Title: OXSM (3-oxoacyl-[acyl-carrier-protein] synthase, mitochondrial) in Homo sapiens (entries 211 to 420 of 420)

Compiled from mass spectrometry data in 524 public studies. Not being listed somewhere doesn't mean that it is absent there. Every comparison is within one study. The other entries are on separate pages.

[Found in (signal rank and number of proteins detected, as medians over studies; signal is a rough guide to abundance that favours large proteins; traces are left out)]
* LM3 cells	rank 3500 of 5300 (1 study)
* THP-1 macrophages (Homo sapiens with Vaccinia virus)	rank 4000 of 7200 (1 study)
* COR-L24 cells	rank 4400 of 8500 (1 study)
* PSN1 cells	rank 4500 of 8900 (1 study)
* thoracic aorta	rank 3900 of 6800 (1 study)
* H460 cells	rank 3900 of 6500 (1 study)
* colon goblet cells	rank 3900 of 6800 (1 study)
* esophagus	rank 3700 of 6000 (1 study)
* RPMI-8226 cells	rank 3800 of 6200 (2 studies, 3100 to 4400)
* MOLT-4 cells	rank 3800 of 6100 (1 study)
* SH-SY5Y cells	rank 4300 of 8000 (8 studies, middle half 4100 to 4800)
* 1321N1 cells	rank 5100 of 11000 (1 study)
* ovarian tumor	rank 4400 of 8100 (2 studies)
* pancreas	rank 3900 of 6300 (2 studies, 3800 to 4000)
* gastric cancer cell lines	rank 4200 of 7500 (1 study)
* RCC4 cells	rank 3900 of 6300 (1 study)
* THP-1 macrophages	rank 3900 of 6300 (2 studies, 3500 to 4400)
* iPSC-derived macrophages	rank 4700 of 9100 (1 study)
* MIA PaCa-2 cells	rank 4100 of 6800 (5 studies, 2400 to 4700)
* placenta barrier model	rank 4100 of 7000 (1 study)
* Huh7 cells (Homo sapiens with SARS coronavirus)	rank 4000 of 6500 (1 study)
* TT cells	rank 4500 of 8100 (1 study)
* HT-1080 cells	rank 4600 of 8500 (2 studies, 3900 to 5300)
* CD4+ CAR-T cells	rank 3600 of 5100 (1 study)
* U1 cells (Homo sapiens with Human immunodeficiency virus 1)	rank 4000 of 6400 (1 study)
* DLD-1 cells	rank 4100 of 6600 (5 studies, 2300 to 4500)
* induced hepatocytes	rank 3800 of 5900 (1 study)
* MEG-01 cells	rank 4300 of 7300 (2 studies, 4100 to 4500)
* HEL92.1.7 cells	rank 3800 of 5800 (1 study)
* MEL202 R625G-DEG cells	rank 4500 of 7900 (1 study)
* tumor pericytes	rank 3800 of 5600 (1 study)
* astrocytes	rank 3800 of 5600 (1 study)
* blood outgrowth endothelial cells	rank 4600 of 8300 (1 study)
* patient-derived tumoroids	rank 4100 of 6600 (1 study)
* pericytes (Homo sapiens with Severe acute respiratory syndrome coronavirus 2)	rank 4100 of 6500 (1 study)
* THP-1 cells	rank 4000 of 6100 (5 studies, 2500 to 4300)
* DKFZ-BT40 cells	rank 3800 of 5600 (1 study)
* Calu-3 cells (Homo sapiens with Severe acute respiratory syndrome coronavirus 2)	rank 4400 of 7400 (3 studies, 2900 to 5200)
* HMC3 cells	rank 4500 of 8100 (2 studies, 4200 to 4900)
* tumor	rank 4000 of 6200 (1 study)
* SU.86.86 cells	rank 4500 of 7900 (1 study)
* KG-1 cells	rank 4000 of 6000 (1 study)
* pericytes (Homo sapiens with Human immunodeficiency virus 1 with Severe acute respiratory syndrome coronavirus 2)	rank 4100 of 6500 (1 study)
* cardiac endothelial cells	rank 4700 of 8400 (1 study)
* A549 cells (Homo sapiens with Simian adenovirus Y25 with Severe acute respiratory syndrome coronavirus 2)	rank 4100 of 6400 (1 study)
* kidney endothelial cells	rank 4700 of 8500 (1 study)
* AsPC-1 cells	rank 4200 of 6700 (1 study)
* anterior lens capsule	rank 3800 of 5500 (1 study)
* lung endothelial cells	rank 4700 of 8500 (1 study)
* HT-29 cells	rank 4900 of 9100 (3 studies, 4700 to 5600)
* KG-1a cells	rank 4000 of 6000 (1 study)
* Merkel cell carcinoma xenograft tumor (Homo sapiens with Mus musculus)	rank 5300 of 11000 (1 study)
* articular chondrocytes	rank 4400 of 7200 (1 study)
* DKFZ-BT66 cells	rank 3900 of 5700 (1 study)
* HUVEC	rank 4500 of 7500 (4 studies, 3700 to 5800)
* astrocytes (Homo sapiens with Severe acute respiratory syndrome coronavirus 2)	rank 3900 of 5600 (1 study)
* astrocytes (Homo sapiens with Human immunodeficiency virus 1 with Severe acute respiratory syndrome coronavirus 2)	rank 3900 of 5600 (1 study)
* SNU-C5 cells (Homo sapiens with Escherichia coli)	rank 5000 of 9100 (1 study)
* pancreatic tumor	rank 4800 of 8200 (2 studies, 4400 to 5100)
* HAP1 cells	rank 4300 of 6700 (6 studies, 710 to 5400)
* liver endothelial cells	rank 4800 of 8400 (1 study)
* cervical squamous cell carcinoma cells	rank 4200 of 6300 (1 study)
* U-87 MG cells	rank 4700 of 7900 (2 studies, 4300 to 5100)
* umbilical vein endothelial cells	rank 4300 of 6500 (1 study)
* lentoid bodies	rank 5000 of 8700 (1 study)
* U937 cells	rank 4300 of 6400 (1 study)
* BLM cells	rank 4700 of 7700 (1 study)
* SNU-C5 cells	rank 4800 of 8000 (1 study)
* glioblastoma cells	rank 5000 of 8700 (2 studies, 3900 to 6200)
* OCI-AML3 cells	rank 4200 of 6000 (1 study)
* brain endothelial cells	rank 5000 of 8500 (1 study)
* MDA-MB-231 cells	rank 4600 of 7300 (8 studies, middle half 3200 to 5000)
* lung	rank 4800 of 7800 (2 studies, 3300 to 6200)
* brain	rank 4300 of 6300 (1 study)
* pancreatic neuroendocrine neoplasm	rank 4500 of 7000 (1 study)
* colon organoids	rank 4700 of 7500 (1 study)
* aortic endothelial cells	rank 5100 of 8600 (1 study)
* BT-549 cells	rank 4600 of 7000 (1 study)
* iPSC-derived retinal pigment epithelium	rank 4800 of 7600 (1 study)
* urothelial cells	rank 4800 of 7500 (1 study)
* hippocampal graft (Homo sapiens with Mus musculus)	rank 4800 of 7600 (1 study)
* iPSC-derived neurons	rank 4600 of 6900 (3 studies, 1200 to 4800)
* T-REx-293 cells	rank 5200 of 8900 (1 study)
* induced neurons	rank 5000 of 8100 (2 studies, 3600 to 6400)
* urothelial cells (Homo sapiens with BK polyomavirus)	rank 4800 of 7500 (1 study)
* OCI-Ly1 cells	rank 5000 of 7900 (1 study)
* NCI-H1975 cells	rank 5000 of 7900 (1 study)
* renal proximal tubular epithelial cells	rank 4900 of 7500 (1 study)
* A-498 cells	rank 4900 of 7400 (1 study)
* ARPE-19 cells	rank 5100 of 8300 (1 study)
* HaCaT cells	rank 5400 of 9000 (2 studies)
* endothelial colony forming cells	rank 5200 of 8300 (1 study)
* LM2 cells	rank 4900 of 7400 (1 study)
* giant cell tumor of bone cells	rank 4800 of 7000 (1 study)
* HFFF-TERT fibroblasts (Homo sapiens with Human betaherpesvirus 5)	rank 5100 of 7800 (1 study)
* SK-MEL-147 cells	rank 5200 of 8000 (1 study)
* dermal fibroblasts	rank 4900 of 7200 (2 studies, 4000 to 5900)
* QBI-293 cells	rank 4900 of 7000 (1 study)
* renal proximal tubular epithelial cells (Homo sapiens with BK polyomavirus)	rank 5100 of 7500 (1 study)
* mesenchymal stem cells	rank 5100 of 7500 (1 study)
* valve interstitial cells	rank 5100 of 7600 (1 study)
* breast	rank 5100 of 7300 (1 study)
* Flp-In T-REx 293 cells	rank 5500 of 8300 (1 study)
* HMy2.C1R cells	rank 5400 of 7700 (1 study)
* SEM cells	rank 5600 of 8100 (1 study)
* trophectoderm-like cells	rank 5900 of 8600 (1 study)

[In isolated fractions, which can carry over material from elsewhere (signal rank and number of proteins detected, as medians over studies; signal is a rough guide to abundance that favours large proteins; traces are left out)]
* K562 cells, mitochondria	rank 590 of 3100 (1 study)
* HEK293T cells, mitochondria	rank 580 of 2800 (1 study)
* K562 cells, mitochondria soluble fraction	rank 580 of 2200 (1 study)
* U2OS cells, mitochondrial membranes	rank 840 of 3600 (1 study)
* SH-SY5Y cells, mitochondria	rank 780 of 3000 (1 study)
* U2OS cells, mitochondria-enriched membranes	rank 1200 of 3900 (1 study)
* HCT116 cells, nucleus	rank 1300 of 4700 (1 study)

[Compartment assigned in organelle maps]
* mitochondrion	U2OS cells, Flp-In 293 cells, liver, HEK293 cells, SGBS adipocytes, THP-1 cells, iNeurons, A549 cells

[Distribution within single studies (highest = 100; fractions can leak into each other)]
* SK-BR-3 cells 100, LCC2 cells 90, MCF7 cells 68, HCC1569 cells 66, down to HCC70 cells 51
* T47D cells 100, HCC1419 cells 72, MDA-MB-157 cells 62, MCF7 cells 60, down to BT-20 cells 47
* HCC2157 cells 100, HCC1599 cells 83, SUM185PE cells 80, MDA-MB-453 cells 72, down to MDA-MB-468 cells 44
* hepatocytes 100, Kupffer cells 15, hepatic stellate cells 5, liver sinusoidal endothelial cells 3
* SK-MEL-3 cells 100, G-361 cells 77, A375 cells 74, RPMI-7951 cells 50, down to SK-MEL-1 cells 45
* MN-60 cells 100, MHH-CALL-4 cells 97, Kasumi-10 cells 91, LC4-1 cells 80, down to 697 cells 27
* Jurkat cells 100, HEK293T cells 77, SK-N-AS cells 36, CAL-33 cells 33
* HuH-1 cells 100, HepG2 cells 82, SNU-182 cells 69, Hep3B cells 53, down to SNU-387 cells 15
* K562 cells 100, SK-MEL-2 cells 88, MCF7 cells 70, BLM cells 63, down to A431 cells 33
* HuH-1 cells 100, HepG2 cells 82, SNU-182 cells 68, Hep3B cells 52, down to SNU-387 cells 15
* fractions of MDA-MB-231 cells: motile vesicles 100, blebbisomes 42, large extracellular vesicles 25, small extracellular vesicles 7

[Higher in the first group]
* 22Rv1 prostate cancer cells vs benign RWPE-1 cells, both in MEM, in human 22Rv1 prostate cancer cells vs human RWPE-1 benign prostate epithelial cells: 2.3-fold (n=3)
* dexamethasone (1 µM, 48 h) vs untreated, in human A549 lung adenocarcinoma cells: 2.8-fold (n=4)
* TWS119 (7 µmol/L) vs DMSO, in chronically stimulated human primary CD8+ T cells expanded in culture: 2-fold (n=3)
* Plasmax vs EMEM culture medium, in human CRL-1620 brain cancer cells: quantified only in Plasmax (n=3)
* STM METTL3 inhibitor vs DMSO, in cultured human cells: 1.5-fold (n=4)
* conversion into adipocyte-like cells vs non-converted fibroblasts, in normal human dermal fibroblasts cultured in vitro: quantified only in Adipocyte-like (n=6)
* rosiglitazone vs solvent control, in adipocytes differentiated in culture from stromal vascular fraction cells of human subcutaneous adipose tissue: 5.2-fold (n=7)
* embryoid body differentiation vs undifferentiated stem cells, in embryoid bodies differentiated from human HS980 embryonic stem cells vs human HS980 embryonic stem cells: 1.5-fold (n=3)
* STIL vs FOXJ1-negative epithelium, in laser-microdissected epithelial cells from human fallopian tube lesions and high-grade serous carcinoma: 1.6-fold (n=8)
* hypoxia (1% O2, 1 week) vs normoxia (21% O2), in human HEK293 wild-type cells: 1.6-fold (n=3)
* narciclasine (24 h) vs DMSO, in human HMC3 microglial cells: 1.7-fold (n=3)
* Torin2 (24 h) vs DMSO, in human HMC3 microglial cells: 1.7-fold (n=3)
* RSL3 vs vehicle (DMSO), in human HT-1080 fibrosarcoma cells: 1.5-fold (n=3)
* replicative senescent vs proliferative, in NP-40-insoluble fraction of human IMR90 lung fibroblasts: quantified only in Senescent (n=4)
* day 2 vs day 0 of neuronal differentiation, in H9 human embryonic stem cells differentiating into induced neurons by NGN2 induction: 1.7-fold (n=2)
* day 4 vs day 0 of neuronal differentiation, in H9 human embryonic stem cells differentiating into induced neurons by NGN2 induction: 2.5-fold (n=2)
* day 6 vs day 0 of neuronal differentiation, in H9 human embryonic stem cells differentiating into induced neurons by NGN2 induction: 2.8-fold (n=2)
* day 8 vs day 0 of neuronal differentiation, in H9 human embryonic stem cells differentiating into induced neurons by NGN2 induction: 3.3-fold (n=2); this study has 2 more such comparisons
* day 60 vs day 5 of maturation, cTnC D65A mutant, in human iPSC-derived cardiomyocytes: 2.8-fold (n=3)
* iPSC-derived endothelial cells (day 21) vs undifferentiated iPSCs, in human iPSC-derived endothelial cells vs human induced pluripotent stem cells: 7.9-fold (n=3)
* day 3 of neuronal differentiation vs undifferentiated iPSCs, in human KOLF2.1J iPSCs differentiated into neurons in culture: 2.6-fold (n=5)
* day 7 of neuronal differentiation vs undifferentiated iPSCs, in human KOLF2.1J iPSCs differentiated into neurons in culture: 3.6-fold (n=5)
* day 10 of neuronal differentiation vs undifferentiated iPSCs, in human KOLF2.1J iPSCs differentiated into neurons in culture: 5.2-fold (n=5)
* day 14 of neuronal differentiation vs undifferentiated iPSCs, in human KOLF2.1J iPSCs differentiated into neurons in culture: 5.9-fold (n=5); this study has 2 more such comparisons
* day 5 vs day 0 of doxycycline-induced NGN3 differentiation, in human NGN3-inducible iPSC-derived neurons (NGN3m line) differentiated in culture: quantified only in Day 5 (n=3)
* day 5 vs day 3 of doxycycline-induced NGN3 differentiation, in human NGN3-inducible iPSC-derived neurons (NGN3m line) differentiated in culture: quantified only in Day 5 (n=3)
* day 4 of differentiation vs day 0 iPSCs, in human Ff-I01 iPSCs differentiated into hepatocyte-like cells in 2D culture: 1.8-fold (n=2)
* day 7 of differentiation vs day 0 iPSCs, in human Ff-I01 iPSCs differentiated into hepatocyte-like cells in 2D culture: 2.9-fold (n=3)
* day 9 of differentiation vs day 0 iPSCs, in human Ff-I01 iPSCs differentiated into hepatocyte-like cells in 2D culture: 2.7-fold (n=3)
* day 11 of differentiation vs day 0 iPSCs, in human Ff-I01 iPSCs differentiated into hepatocyte-like cells in 2D culture: 3.8-fold (n=3); this study has 3 more such comparisons
* PMA vs untreated, in SNORD127-inactivated cells, in human K562 cells with SNORD127 gene inactivated: 1.7-fold (n=3)
* PMA vs untreated, in SNORD98-inactivated cells, in human K562 cells with SNORD98 gene inactivated: 1.8-fold (n=4)
* PMA vs untreated, in SNORD91A-inactivated cells, in human K562 cells with SNORD91A gene inactivated: 1.9-fold (n=4)
* differentiation day 3 (72 h) vs proliferating myoblasts (day -1), in immortalized human KM155C25 skeletal muscle satellite cells: 1.3-fold (n=3)
* differentiation day 4 (96 h) vs proliferating myoblasts (day -1), in immortalized human KM155C25 skeletal muscle satellite cells: 1.4-fold (n=3)
* LNCaP prostate cancer cells vs benign RWPE-1 cells, both in MEM, in human LNCaP prostate cancer cells vs human RWPE-1 benign prostate epithelial cells: 2.7-fold (n=3)
* compound T (48 h) vs DMSO, in human LNCaP cells: 1.6-fold (n=3)
* palbociclib (7 days) vs DMSO, in serum-containing medium, in human MDA-MB-231 breast cancer cells: 1.9-fold (n=2)
* palbociclib (7 days) vs DMSO, serum-free medium for the last 24 h, in human MDA-MB-231 breast cancer cells: 1.8-fold (n=3)
* radioresistant vs parental (radiosensitive), in human MDA-MB-231 triple-negative breast cancer cells: quantified only in radioresistant (n=3)
* E14 (1 µM, 18 h) vs DMSO, in human MM.1S multiple myeloma cells: 2-fold (n=4)
* 100 nM crenolanib vs DMSO control, in human MOLM-14 acute myeloid leukemia cells: 1.3-fold (n=3)
* ALKAL2 with lorlatinib vs ALKAL2 alone, 24 h, in human NB1 neuroblastoma cells: 1.4-fold (n=2)
* day 59 duct-like organoids vs day 13 pancreatic progenitors, in pancreatic cells differentiated in vitro from human embryonic stem cell line HUES8: 1.7-fold (n=3)
* 5 uM brequinar (7 days) vs DMSO, in human PaTu-8902 pancreatic cancer cells: 1.3-fold (n=3)
* retinoic acid in 10% FBS for 6 days vs undifferentiated, in human SH-SY5Y neuroblastoma cells: 1.8-fold (n=3)
* retinoic acid then retinoic acid plus TPA in 10% FBS for 6 days vs undifferentiated, in human SH-SY5Y neuroblastoma cells: 1.7-fold (n=3)
* differentiation for 10 days vs undifferentiated, wild type, in human SH-SY5Y neuroblastoma cells: 2.2-fold (n=3)
* MPP8 knockout vs non-targeting control, in human SK-N-BE2 neuroblastoma cells expressing Cas9: quantified only in MPP8 knockout (n=3)
* 500 nM decitabine vs untreated, in human SKOV3-IP1 ovarian cancer cells: quantified only in decitabine (n=3)
* hypoxia vs normoxia, both at pH 6.4, in human SW1222 colorectal cancer cells: 1.6-fold (n=3)
* Semliki Forest virus infection vs mock, in human THP-1 cells: 1.7-fold (n=4)
* MVA infection (12 h) vs mock-infected (12 h), in PMA-differentiated human THP-1 macrophages: 1.4-fold (n=2)
* MVA infection with cytosine arabinoside (12 h) vs mock-infected (12 h), in PMA-differentiated human THP-1 macrophages: 1.4-fold (n=2)
* PMA-differentiated M0 macrophages vs undifferentiated THP-1 monocytes, in PMA-differentiated human THP-1 macrophages vs human THP-1 cells: 1.8-fold (n=3)
* c-Myc transformation vs hTERT/SV40 immortalized cells, in human TIG-3 diploid fibroblasts and derived cell lines: 4.2-fold (n=4)
* DON plus prostratin vs untreated, in human U937 promonocytic cells: 1.3-fold (n=3)

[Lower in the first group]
* TGS1 knockdown vs control shRNA, in human acute myeloid leukaemia cells: 1.5-fold (n=3)
* EBV infection (2 days) vs uninfected, in primary B cells isolated from human peripheral blood and cultured: 1.5-fold (n=3)
* EBV infection (4 days) vs uninfected, in primary B cells isolated from human peripheral blood and cultured: 1.5-fold (n=3)
* EBV infection (7 days) vs uninfected, in primary B cells isolated from human peripheral blood and cultured: 1.4-fold (n=3)
* colorectal cancer vs adenoma, in colorectal carcinoma tissue vs colorectal adenoma tissue: 1.8-fold (n=30)
* ATP5F1B knockout vs wild type, in human HEK293 cells: 4-fold (n=3)
* chronic heat stress 39 °C for 4 days vs 37 °C, Hsp90α knockout, in human HEK293T cells: 1.6-fold (n=3)
* ATP5PD knockout vs wild type, in human HEK293T cells: 1.6-fold (n=3)
* PSTK knockout vs wild type, both treated with BSO, in human HT-1080 cells: quantified only in wild type + BSO (n=5)
* iPSC 201B7 vs parental dermal fibroblasts, in human induced pluripotent stem cells 201B7 vs human dermal fibroblasts HDF1388 in culture: 6.6-fold (n=3)
* chronic BRAF-inhibitor resistant vs parental, both DMSO-treated, in human K029A melanoma cells: 1.3-fold (n=3)
* hepatocellular carcinoma tumor vs adjacent non-tumor tissue, in liver tissue from patients with hepatocellular carcinoma: 1.7-fold (n=124)
* hepatocellular carcinoma tumor vs matched adjacent non-tumor tissue, in liver tissue of hepatocellular carcinoma patients: 1.6-fold (n=8)
* TGF-β1 (10 days) vs untreated, in human MCF10A cells: 1.3-fold (n=2)
* TR-57 (150 nM, 48 h) vs DMSO vehicle, in human MDA-MB-231 triple-negative breast cancer cells: 1.8-fold (n=11)
* reconditioning with whole blood vs decellularized, in tissue-engineered human veins: 2-fold (n=15)

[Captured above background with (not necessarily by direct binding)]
* NDUFAB1-FLAG pull-down vs wild-type control pull-down, in anti-FLAG pull-downs from human HEK293T cells: 120-fold (n=3)
* with hydroxylamine vs without hydroxylamine, in acyl-biotin exchange pull-downs from human HEK293T cells: 7.9-fold (n=2)
* MCP-HSF1-VIRF2 pull-down vs unfused MCP pull-down, in anti-FLAG pull-downs from human HEK293T cells expressing dCas9 and a CXCR4-targeting gRNA: 3.7-fold (n=4)
* MCP-MLLx3-HSF1 pull-down vs unfused MCP pull-down, in anti-FLAG pull-downs from human HEK293T cells expressing dCas9 and a CXCR4-targeting gRNA: 2.1-fold (n=4)
* MCP-E1A-HSF1-MLLx3 pull-down vs unfused MCP pull-down, in anti-FLAG pull-downs from human HEK293T cells expressing dCas9 and a CXCR4-targeting gRNA: 2.8-fold (n=4)

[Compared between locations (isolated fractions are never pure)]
* membrane/organelle fraction vs cytosol, resting cells, in Homo sapiens CD4+ T cells: 3.8-fold higher (n=3)
* supermeres vs extracellular vesicle pellet, 3D culture, in conditioned medium of human DiFi colorectal cancer cells: 6.1-fold lower (n=3)
* hepatic stellate cells vs hepatocytes, in Homo sapiens: 19-fold lower (n=3)
* HepG2 cells vs PH5CH hepatocytes, in Homo sapiens: 4.3-fold higher (n=3)
* liver sinusoidal endothelial cells vs hepatocytes, in Homo sapiens: 34-fold lower (n=3)
* MoVes vs small EVs, in extracellular vesicles from human MDA-MB-231 breast cancer cells: 14-fold higher (n=3)
* whole adipose tissue vs stromal vascular fraction, in Homo sapiens: 1.6-fold higher (n=7)